**Ovis aries JEQ12_007840 – Electron transfer flavoprotein subunit alpha**

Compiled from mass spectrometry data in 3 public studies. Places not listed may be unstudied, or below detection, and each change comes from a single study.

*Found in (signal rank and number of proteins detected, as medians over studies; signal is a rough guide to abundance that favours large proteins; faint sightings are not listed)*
liver	no. 140 of 4800 (1 study)
sperm	no. 200 of 580 (1 study)
lymphatic muscle cells	no. 310 of 770 (1 study)